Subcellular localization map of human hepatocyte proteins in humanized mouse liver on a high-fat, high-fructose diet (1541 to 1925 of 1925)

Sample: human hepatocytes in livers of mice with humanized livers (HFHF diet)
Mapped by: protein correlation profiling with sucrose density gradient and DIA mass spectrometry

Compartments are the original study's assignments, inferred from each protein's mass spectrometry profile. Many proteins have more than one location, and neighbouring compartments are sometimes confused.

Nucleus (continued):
BCAS2 Pre-mRNA-splicing factor SPF27 [O75934]
BCL9L B-cell CLL/lymphoma 9-like protein [Q86UU0]
BOP1 Ribosome biogenesis protein BOP1 [Q14137]
BRIX1 Ribosome biogenesis protein BRX1 homolog [Q8TDN6]
BUB3 Mitotic checkpoint protein BUB3 [O43684]
CASC3 Protein CASC3 [O15234]
CCAR1 Cell division cycle and apoptosis regulator protein 1 [Q8IX12] — UniProt's location: cytoplasm and perinuclear region
CCAR2 Cell cycle and apoptosis regulator protein 2 [Q8N163]
CCNK Cyclin-K [O75909]
CEBPA CCAAT/enhancer-binding protein alpha [P49715]
CENPV Centromere protein V [Q7Z7K6]
CHD2 Chromodomain-helicase-DNA-binding protein 2 [O14647]
CLP1 Polyribonucleotide 5'-hydroxyl-kinase Clp1 [Q92989]
CNOT7 CCR4-NOT transcription complex subunit 7 [Q9UIV1]
CSTF1 Cleavage stimulation factor subunit 1 [Q05048]
CSTF2 Cleavage stimulation factor subunit 2 [P33240]
CTBP2 C-terminal-binding protein 2 [P56545]
CTR9 RNA polymerase-associated protein CTR9 homolog [Q6PD62]
CWC22 Pre-mRNA-splicing factor CWC22 homolog [Q9HCG8]
DCAF10 DDB1- and CUL4-associated factor 10 [Q5QP82]
DCAF13 DDB1- and CUL4-associated factor 13 [Q9NV06]
DDX17 Probable ATP-dependent RNA helicase DDX17 [Q92841]
DDX18 ATP-dependent RNA helicase DDX18 [Q9NVP1]
DDX24 ATP-dependent RNA helicase DDX24 [Q9GZR7]
DDX39A ATP-dependent RNA helicase DDX39A [O00148]
DDX46 Probable ATP-dependent RNA helicase DDX46 [Q7L014]
DDX5 Probable ATP-dependent RNA helicase DDX5 [P17844]
DDX56 Probable ATP-dependent RNA helicase DDX56 [Q9NY93]
DEK Protein DEK [P35659]
DHX15 ATP-dependent RNA helicase DHX15 [O43143]
DHX9 ATP-dependent RNA helicase A [Q08211]
DTX3L E3 ubiquitin-protein ligase DTX3L [Q8TDB6]
EFTUD2 116 kDa U5 small nuclear ribonucleoprotein component [Q15029]
EIF4A3 Eukaryotic initiation factor 4A-III [P38919]
ERCC2 General transcription and DNA repair factor IIH helicase subunit XPD [P18074]
ERH Enhancer of rudimentary homolog [P84090]
ETV6 Transcription factor ETV6 [P41212]
EXOSC2 Exosome complex component RRP4 [Q13868]
EXOSC4 Exosome complex component RRP41 [E9PI41]
EXOSC9 Exosome complex component RRP45 [Q06265]
FAM98B Protein FAM98B [Q52LJ0]
FBL rRNA 2'-O-methyltransferase fibrillarin [P22087]
FNBP4 Formin-binding protein 4 [Q8N3X1]
FOXK1 Forkhead box protein K1 [P85037]
FTSJ3 pre-rRNA 2'-O-ribose RNA methyltransferase FTSJ3 [Q8IY81]
GAR1 H/ACA ribonucleoprotein complex subunit 1 [Q9NY12]
GPATCH8 G patch domain-containing protein 8 [Q9UKJ3]
GTF2F2 General transcription factor IIF subunit 2 [P13984]
GTF2I General transcription factor II-I [P78347]
GTF3C3 General transcription factor 3C polypeptide 3 [Q9Y5Q9]
GTPBP4 GTP-binding protein 4 [Q9BZE4]
H1-0 Histone H1.0 [P07305]
H1-10 Histone H1.10 [Q92522]
H1-4 Histone H1.4 [P10412]
H1-5 Histone H1.5 [P16401]
HCFC1 Host cell factor 1 [P51610]
HDAC1 Histone deacetylase 1 [Q13547]
HDAC2 Histone deacetylase 2 [Q92769]
HDGFL2 Hepatoma-derived growth factor-related protein 2 [Q7Z4V5]
HLTF Helicase-like transcription factor [Q14527]
HMG20A High mobility group protein 20A [Q9NP66]
HMGN2 Non-histone chromosomal protein HMG-17 [P05204]
HNRNPA0 Heterogeneous nuclear ribonucleoprotein A0 [Q13151]
HNRNPA1 Heterogeneous nuclear ribonucleoprotein A1 [P09651]
HNRNPA2B1 Heterogeneous nuclear ribonucleoproteins A2/B1 [P22626]
HNRNPA3 Heterogeneous nuclear ribonucleoprotein A3 [P51991]
HNRNPAB Heterogeneous nuclear ribonucleoprotein A/B [D6R9P3]
HNRNPC Heterogeneous nuclear ribonucleoproteins C1/C2 [P07910]
HNRNPDL Heterogeneous nuclear ribonucleoprotein D-like [O14979]
HNRNPH3 Heterogeneous nuclear ribonucleoprotein H3 [P31942]
HNRNPL Heterogeneous nuclear ribonucleoprotein L [A0A3B3ITJ4]
HNRNPU Heterogeneous nuclear ribonucleoprotein U [Q00839]
HNRNPUL1 Heterogeneous nuclear ribonucleoprotein U-like protein 1 [Q9BUJ2]
HNRNPUL2 Heterogeneous nuclear ribonucleoprotein U-like protein 2 [Q1KMD3]
HP1BP3 Heterochromatin protein 1-binding protein 3 [Q5SSJ5]
HTATSF1 17S U2 SnRNP complex component HTATSF1 [O43719]
ILF2 Interleukin enhancer-binding factor 2 [Q12905]
ILF3 Interleukin enhancer-binding factor 3 [Q12906]
INTS3 Integrator complex subunit 3 [Q68E01]
INTS6 Integrator complex subunit 6 [Q9UL03]
IRF2BP2 Interferon regulatory factor 2-binding protein 2 [Q7Z5L9]
IWS1 Protein IWS1 homolog [Q96ST2]
KDM1A Lysine-specific histone demethylase 1A [O60341]
KDM3B Lysine-specific demethylase 3B [Q7LBC6]
KHDRBS1 KH domain-containing, RNA-binding, signal transduction-associated protein 1 [Q07666]
KHDRBS3 KH domain-containing, RNA-binding, signal transduction-associated protein 3 [O75525]
LARP7 La-related protein 7 [Q4G0J3]
LEO1 RNA polymerase-associated protein LEO1 [Q8WVC0]
LMNA Prelamin-A/C [P02545]
LMNB1 Lamin-B1 [P20700]
LMNB2 Lamin-B2 [Q03252]
LRRC41 Leucine-rich repeat-containing protein 41 [Q15345]
LYAR Cell growth-regulating nucleolar protein [Q9NX58]
MACROH2A2 Core histone macro-H2A.2 [Q9P0M6]
MAGOH/MAGOHB Protein mago nashi homolog [P61326]
MATR3 Matrin-3 [P43243]
MCM2 DNA replication licensing factor MCM2 [P49736]
MED1 Mediator of RNA polymerase II transcription subunit 1 [Q15648]
MED23 Mediator of RNA polymerase II transcription subunit 23 [Q9ULK4]
MED4 Mediator of RNA polymerase II transcription subunit 4 [Q9NPJ6]
MORF4L1 Mortality factor 4-like protein 1 [Q9UBU8]
MRE11 Double-strand break repair protein MRE11 [P49959]
MTA2 Metastasis-associated protein MTA2 [O94776]
MTREX Exosome RNA helicase MTR4 [P42285]
MYBBP1A Myb-binding protein 1A [Q9BQG0]
NBN Nibrin [O60934]
NCBP3 Nuclear cap-binding protein subunit 3 [Q53F19]
NELFA Negative elongation factor A [Q9H3P2]
NFAT5 Nuclear factor of activated T-cells 5 [O94916]
NFIA Nuclear factor 1 A-type [Q12857]
NFIB Nuclear factor 1 B-type [O00712]
NFIC Nuclear factor 1 C-type [P08651]
NFIX Nuclear factor 1 X-type [Q14938]
NIPBL Nipped-B-like protein [Q6KC79]
NOC3L Nucleolar complex protein 3 homolog [Q8WTT2]
NOLC1 Nucleolar and coiled-body phosphoprotein 1 [Q14978]
NONO Non-POU domain-containing octamer-binding protein [Q15233]
NOP10 H/ACA ribonucleoprotein complex subunit 3 [Q9NPE3]
NOP2 28S rRNA (cytosine(4447)-C(5))-methyltransferase [P46087]
NOP56 Nucleolar protein 56 [O00567]
NPM1 Nucleophosmin [P06748]
NRM Nurim [Q8IXM6]
NSMCE4A Non-structural maintenance of chromosomes element 4 homolog A [Q9NXX6]
NUDT15 Nucleotide triphosphate diphosphatase NUDT15 [Q9NV35]
NUP107 Nuclear pore complex protein Nup107 [P57740]
NUP155 Nuclear pore complex protein Nup155 [O75694]
NUP160 Nuclear pore complex protein Nup160 [Q12769]
NUP188 Nucleoporin NUP188 [Q5SRE5]
NUP50 Nuclear pore complex protein Nup50 [Q9UKX7]
NUP85 Nuclear pore complex protein Nup85 [Q9BW27]
NUP93 Nuclear pore complex protein Nup93 [Q8N1F7]
NUP98 Nuclear pore complex protein Nup98-Nup96 [P52948]
NXF1 Nuclear RNA export factor 1 [Q9UBU9]
PAF1 RNA polymerase II-associated factor 1 homolog [Q8N7H5]
PBRM1 Protein polybromo-1 [Q86U86]
PDS5A Sister chromatid cohesion protein PDS5 homolog A [Q29RF7]
PDS5B Sister chromatid cohesion protein PDS5 homolog B [Q9NTI5]
PELP1 Proline-, glutamic acid- and leucine-rich protein 1 [Q8IZL8]
PHC2 Polyhomeotic-like protein 2 [Q8IXK0]
PHF5A PHD finger-like domain-containing protein 5A [Q7RTV0]
PLRG1 Pleiotropic regulator 1 [O43660]
PLSCR1 Phospholipid scramblase 1 [O15162]
POLR2H DNA-directed RNA polymerases I, II, and III subunit RPABC3 [P52434]
POLR3A DNA-directed RNA polymerase III subunit RPC1 [O14802]
POLR3E DNA-directed RNA polymerase III subunit RPC5 [Q9NVU0]
POP1 Ribonucleases P/MRP protein subunit POP1 [Q99575]
POP4 Ribonuclease P protein subunit p29 [O95707]
POP7 Ribonuclease P protein subunit p20 [O75817]
PPIG Peptidyl-prolyl cis-trans isomerase G [Q13427]
PPP4R3A Serine/threonine-protein phosphatase 4 regulatory subunit 3A [Q6IN85]
PRKDC DNA-dependent protein kinase catalytic subunit [P78527]
PRP4K Serine/threonine-protein kinase PRP4 homolog [Q13523]
PRPF19 Pre-mRNA-processing factor 19 [Q9UMS4]
PRPF31 U4/U6 small nuclear ribonucleoprotein Prp31 [Q8WWY3]
PRPF4 U4/U6 small nuclear ribonucleoprotein Prp4 [O43172]
PRPF40A Pre-mRNA-processing factor 40 homolog A [O75400]
PRPF6 Pre-mRNA-processing factor 6 [O94906]
PRPF8 Pre-mRNA-processing-splicing factor 8 [Q6P2Q9]
PSPC1 Paraspeckle component 1 [Q8WXF1]
PUM3 Pumilio homolog 3 [Q15397]
RAD50 DNA repair protein RAD50 [Q92878]
RALY RNA-binding protein Raly [Q9UKM9]
RANBP2 E3 SUMO-protein ligase RanBP2 [P49792]
RANGAP1 Ran GTPase-activating protein 1 [P46060]
RBBP4 Histone-binding protein RBBP4 [Q09028]
RBFOX2 RNA binding protein fox-1 homolog 2 [O43251]
RBM10 RNA-binding protein 10 [P98175]
RBM14 RNA-binding protein 14 [Q96PK6]
RBM15 RNA-binding protein 15 [Q96T37]
RBM17 Splicing factor 45 [Q96I25]
RBM22 Pre-mRNA-splicing factor RBM22 [Q9NW64]
RBM25 RNA-binding protein 25 [P49756]
RBM26 RNA-binding protein 26 [Q5T8P6]
RBM28 RNA-binding protein 28 [Q9NW13]
RBM39 RNA-binding protein 39 [Q14498]
RBMX RNA-binding motif protein, X chromosome [P38159]
RBMXL1 RNA binding motif protein, X-linked-like-1 [Q96E39]
RCC1 Regulator of chromosome condensation [P18754]
RCOR1 REST corepressor 1 [Q9UKL0]
RFC3 Replication factor C subunit 3 [P40938]
RFC4 Replication factor C subunit 4 [P35249]
RIF1 Telomere-associated protein RIF1 [Q5UIP0]
RPF2 Ribosome production factor 2 homolog [Q9H7B2]
RPP30 Ribonuclease P protein subunit p30 [P78346]
RRP8 Ribosomal RNA-processing protein 8 [O43159]
RRP9 U3 small nucleolar RNA-interacting protein 2 [O43818]
SAFB Scaffold attachment factor B1 [Q15424]
SAFB2 Scaffold attachment factor B2 [Q14151]
SART1 U4/U6.U5 tri-snRNP-associated protein 1 [O43290]
SART3 Spliceosome associated factor 3, U4/U6 recycling protein [Q15020]
SCAF11 Protein SCAF11 [Q99590]
SCAF4 SR-related and CTD-associated factor 4 [O95104]
SENP8 Sentrin-specific protease 8 [Q96LD8]
SETDB1 Histone-lysine N-methyltransferase SETDB1 [Q15047]
SF3A1 Splicing factor 3A subunit 1 [Q15459]
SF3A2 Splicing factor 3A subunit 2 [Q15428]
SF3A3 Splicing factor 3A subunit 3 [Q12874]
SF3B1 Splicing factor 3B subunit 1 [O75533]
SF3B2 Splicing factor 3B subunit 2 [Q13435]
SF3B3 Splicing factor 3B subunit 3 [Q15393]
SFPQ Splicing factor, proline- and glutamine-rich [P23246]
SIN3A Paired amphipathic helix protein Sin3a [Q96ST3]
SLC4A1AP Kanadaptin [Q9BWU0]
SMARCA1 SWI/SNF-related matrix-associated actin-dependent regulator of chromatin subfamily A member 1 [P28370]
SMARCA4 SWI/SNF-related matrix-associated actin-dependent regulator of chromatin subfamily A member 4 [P51532]
SMARCA5 SWI/SNF-related matrix-associated actin-dependent regulator of chromatin subfamily A member 5 [O60264]
SMARCE1 SWI/SNF-related matrix-associated actin-dependent regulator of chromatin subfamily E member 1 [Q969G3]
SMCHD1 Structural maintenance of chromosomes flexible hinge domain-containing protein 1 [A6NHR9]
SMPD4 Sphingomyelin phosphodiesterase 4 [Q9NXE4]
SNRNP200 U5 small nuclear ribonucleoprotein 200 kDa helicase [O75643]
SNRPA U1 small nuclear ribonucleoprotein A [M0R2B8]
SNRPA1 U2 small nuclear ribonucleoprotein A' [P09661]
SNRPB/SNRPN Small nuclear ribonucleoprotein-associated proteins B and B' [P14678]
SNRPC U1 small nuclear ribonucleoprotein C [P09234]
SNRPD3 Small nuclear ribonucleoprotein Sm D3 [P62318]
SNW1 SNW domain-containing protein 1 [Q13573]
SRRT Serrate RNA effector molecule homolog [Q9BXP5]
SRSF1 Serine/arginine-rich splicing factor 1 [Q07955]
SRSF10 Serine/arginine-rich splicing factor 10 [O75494]
SRSF11 Serine/arginine-rich splicing factor 11 [Q05519]
SRSF7 Serine/arginine-rich splicing factor 7 [Q16629]
SRSF9 Serine/arginine-rich splicing factor 9 [Q13242]
SUN1 SUN domain-containing protein 1 [O94901]
SUN2 SUN domain-containing protein 2 [Q9UH99]
SUPT6H Transcription elongation factor SPT6 [Q7KZ85]
TARBP2 RISC-loading complex subunit TARBP2 [Q15633]
TBL3 Transducin beta-like protein 3 [Q12788]
TCERG1 Transcription elongation regulator 1 [O14776]
TEX10 Testis-expressed protein 10 [Q9NXF1]
THOC3 THO complex subunit 3 [Q96J01]
TMPO Thymopoietin [G5E972]
TOP2B DNA topoisomerase 2-beta [Q02880]
TOR1AIP1 Torsin-1A-interacting protein 1 [Q5JTV8]
TP53BP1 TP53-binding protein 1 [Q12888]
TRA2A Transformer-2 protein homolog alpha [Q13595]
TRA2B Transformer-2 protein homolog beta [P62995]
TRIM28 Transcription intermediary factor 1-beta [Q13263]
TRMT1L tRNA (guanine(27)-N(2))-dimethyltransferase [Q7Z2T5]
TRMT6 tRNA (adenine(58)-N(1))-methyltransferase non-catalytic subunit TRM6 [Q9UJA5]
U2SURP U2 snRNP-associated SURP motif-containing protein [O15042]
UBTF Nucleolar transcription factor 1 [P17480]
USP39 Ubiquitin carboxyl-terminal hydrolase 39 [A0A087X1B2]
WDR18 WD repeat-containing protein 18 [Q9BV38]
WDR46 WD repeat-containing protein 46 [O15213]
WDR5 WD repeat-containing protein 5 [P61964]
WDR55 WD repeat-containing protein 55 [Q9H6Y2]
XRN2 5'-3' exoribonuclease 2 [Q9H0D6]
YEATS4 YEATS domain-containing protein 4 [O95619]
ZBTB20 Zinc finger and BTB domain-containing protein 20 [Q9HC78]
ZC3H14 Zinc finger CCCH domain-containing protein 14 [Q6PJT7]
ZFR Zinc finger RNA-binding protein [Q96KR1]
ZHX1 Zinc fingers and homeoboxes protein 1 [Q9UKY1]
ZKSCAN1 Zinc finger protein with KRAB and SCAN domains 1 [P17029]
ZNF207 BUB3-interacting and GLEBS motif-containing protein ZNF207 [O43670]

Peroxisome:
ABCD2 ATP-binding cassette sub-family D member 2 [Q9UBJ2]
ABCD3 ATP-binding cassette sub-family D member 3 [P28288]
ACAA1 3-ketoacyl-CoA thiolase, peroxisomal [P09110]
ACAD11 Acyl-CoA dehydrogenase family member 11 [Q709F0]
ACOT8 Acyl-coenzyme A thioesterase 8 [O14734]
ACOX1 Peroxisomal acyl-coenzyme A oxidase 1 [Q15067]
ACOX2 Peroxisomal acyl-coenzyme A oxidase 2 [Q99424]
ACOX3 Peroxisomal acyl-coenzyme A oxidase 3 [O15254]
AGPS Alkyldihydroxyacetonephosphate synthase, peroxisomal [O00116]
AMACR Alpha-methylacyl-CoA racemase [Q9UHK6]
CAT Catalase [P04040]
EHHADH Peroxisomal bifunctional enzyme [Q08426]
HACL1 2-hydroxyacyl-CoA lyase 1 [Q9UJ83]
HSD17B4 Peroxisomal multifunctional enzyme type 2 [P51659]
PEX11B Peroxisomal membrane protein 11B [O96011]
PEX14 Peroxisomal membrane protein PEX14 [O75381]
PHYH Phytanoyl-CoA dioxygenase, peroxisomal [O14832]
PXMP2 Peroxisomal membrane protein 2 [Q9NR77]
TMEM135 Transmembrane protein 135 [Q86UB9]

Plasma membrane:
ABHD3 Phospholipase ABHD3 [Q8WU67]
ADAM17 Disintegrin and metalloproteinase domain-containing protein 17 [P78536]
ADIPOR2 Adiponectin receptor protein 2 [Q86V24]
ALPL Alkaline phosphatase, tissue-nonspecific isozyme [P05186]
ANKRD35 Ankyrin repeat domain-containing protein 35 [Q8N283]
ANPEP Aminopeptidase N [P15144]
ATP1A1 Sodium/potassium-transporting ATPase subunit alpha-1 [P05023]
ATP2B4 Plasma membrane calcium-transporting ATPase 4 [P23634]
ATRN Attractin [O75882]
AZGP1 Zinc-alpha-2-glycoprotein [P25311]
BSG Basigin [P35613]
BTN2A1 Butyrophilin subfamily 2 member A1 [Q7KYR7]
CADM3 Cell adhesion molecule 3 [Q8N126]
CASK Peripheral plasma membrane protein CASK [O14936]
CAVIN1 Caveolae-associated protein 1 [Q6NZI2]
CD151 CD151 antigen [P48509]
CD276 CD276 antigen [Q5ZPR3]
CD36 Platelet glycoprotein 4 [P16671]
CD58 Lymphocyte function-associated antigen 3 [P19256]
CD59 CD59 glycoprotein [P13987]
CD63 CD63 antigen [P08962]
CD82 CD82 antigen [P27701]
CDH13 Cadherin-13 [P55290]
CHMP6 Charged multivesicular body protein 6 [Q96FZ7] — UniProt's location: endomembrane system and endosome membrane
CNST Consortin [Q6PJW8]
COL5A2 Collagen alpha-2(V) chain [P05997]
COL6A1 Collagen alpha-1(VI) chain [P12109]
COL6A2 Collagen alpha-2(VI) chain [P12110]
CPM Carboxypeptidase M [P14384]
CTNNB1 Catenin beta-1 [P35222]
DAG1 Dystroglycan 1 [Q14118]
DCUN1D3 DCN1-like protein 3 [Q8IWE4]
DLG1 Disks large homolog 1 [Q12959]
EFNB1 Ephrin-B1 [P98172]
EFR3A Protein EFR3 homolog A [Q14156]
EGFR Epidermal growth factor receptor [P00533]
EPB41L1 Band 4.1-like protein 1 [Q9H4G0] — UniProt's location: cytoplasm and cytoskeleton
EPB41L2 Band 4.1-like protein 2 [O43491]
FADS2 Acyl-CoA 6-desaturase [O95864] — UniProt's location: endoplasmic reticulum
FAM120A Constitutive coactivator of PPAR-gamma-like protein 1 [Q9NZB2]
FAS Tumor necrosis factor receptor superfamily member 6 [P25445]
G3BP1 Ras GTPase-activating protein-binding protein 1 [Q13283] — UniProt's location: cytoplasm and cytosol
GGT5 Glutathione hydrolase 5 proenzyme [P36269]
GNA11 Guanine nucleotide-binding protein subunit alpha-11 [P29992]
GNA13 Guanine nucleotide-binding protein subunit alpha-13 [Q14344]
GNAI1 Guanine nucleotide-binding protein G(i) subunit alpha-1 [P63096]
GNAI2 Guanine nucleotide-binding protein G(i) subunit alpha-2 [P04899]
GNAQ G protein subunit alpha q [B1AM21]
GNAS GNAS complex locus [A0A590UJ46]
GNB1 Guanine nucleotide-binding protein G(I)/G(S)/G(T) subunit beta-1 [P62873]
GNB2 Guanine nucleotide-binding protein G(I)/G(S)/G(T) subunit beta-2 [P62879]
GPC1 Glypican-1 [P35052]
HLA-A HLA class I histocompatibility antigen, A alpha chain [P04439]
HLA-B HLA class I histocompatibility antigen, B alpha chain [P01889]
HRAS GTPase HRas [P01112]
IGSF8 Immunoglobulin superfamily member 8 [Q969P0]
ITGA7 Integrin alpha-7 [Q13683]
ITGAV Integrin alpha-V [P06756]
ITGB5 Integrin beta-5 [P18084]
ITPRID2 Protein ITPRID2 [P28290] — UniProt's location: cytoplasm
LAMA4 Laminin subunit alpha-4 [Q16363]
LAMP1 Lysosome-associated membrane glycoprotein 1 [P11279]
LAMTOR1 Ragulator complex protein LAMTOR1 [Q6IAA8] — UniProt's location: lysosome and late endosome membrane
LGALS8 Galectin-8 [O00214] — UniProt's location: cytoplasmic vesicle and cytoplasm
LIN7C Protein lin-7 homolog C [Q9NUP9]
MFSD1 Lysosomal dipeptide transporter MFSD1 [Q9H3U5] — UniProt's location: lysosome
MFSD9 Major facilitator superfamily domain-containing protein 9 [Q8NBP5]
MMP15 Matrix metalloproteinase-15 [P51511]
MPP7 MAGUK p55 subfamily member 7 [Q5T2T1]
MYO1B Myosin IB [C9K0I9]
OBSCN Obscurin [Q5VST9]
PIK3C2A Phosphatidylinositol 4-phosphate 3-kinase C2 domain-containing subunit alpha [O00443]
PLXNA2 Plexin-A2 [O75051]
PLXNB1 Plexin-B1 [O43157]
PLXNB2 Plexin-B2 [O15031]
PPL Periplakin [O60437]
PPP1R9B Neurabin-2 [Q96SB3]
PTGFRN Prostaglandin F2 receptor negative regulator [Q9P2B2] — UniProt's location: endoplasmic reticulum and Golgi
PTPRA Receptor-type tyrosine-protein phosphatase alpha [P18433]
PTPRK Receptor-type tyrosine-protein phosphatase kappa [Q15262]
RAB33B Ras-related protein Rab-33B [Q9H082] — UniProt's location: Golgi and preautophagosomal structure membrane
RAB43 Ras-related protein Rab-43 [Q86YS6] — UniProt's location: cytoplasmic vesicle and phagosome
RAB8B Ras-related protein Rab-8B [Q92930]
RALA Ras-related protein Ral-A [P11233]
RALB Ras-related protein Ral-B [P11234]
RAP1A Ras-related protein Rap-1A [P62834]
RAP1B RAP1B, member of RAS oncogene family [F5GZG1]
RAP2B Ras-related protein Rap-2b [P61225] — UniProt's location: recycling endosome membrane
RASA3 Ras GTPase-activating protein 3 [Q14644]
RFTN1 Raftlin [Q14699]
RRAS Ras-related protein R-Ras [P10301]
SDC2 Syndecan-2 [P34741]
SERPINC1 Antithrombin-III [P01008]
SLC12A2 Solute carrier family 12 member 2 [P55011]
SLC16A1 Monocarboxylate transporter 1 [P53985]
SLC16A7 Monocarboxylate transporter 2 [O60669]
SLC27A1 Long-chain fatty acid transport protein 1 [Q6PCB7]
SLC38A10 Solute carrier family 38 member 10 [Q9HBR0]
SLC3A2 Amino acid transporter heavy chain SLC3A2 [P08195]
SLC44A1 Choline transporter-like protein 1 [Q8WWI5]
SNAP23 Synaptosomal-associated protein 23 [O00161]
SNTB1 Beta-1-syntrophin [Q13884]
SNTB2 Beta-2-syntrophin [Q13425]
SPARC SPARC [P09486]
STX2 Syntaxin-2 [P32856]
STX4 Syntaxin-4 [Q12846]
STXBP3 Syntaxin-binding protein 3 [O00186]
TCIRG1 V-type proton ATPase 116 kDa subunit a 3 [Q13488]
TLCD1 TLC domain-containing protein 1 [Q96CP7]
UBTD2 Ubiquitin domain-containing protein 2 [Q8WUN7] — UniProt's location: cytoplasm
UTRN Utrophin [P46939]
ZDHHC5 Palmitoyltransferase ZDHHC5 [Q9C0B5]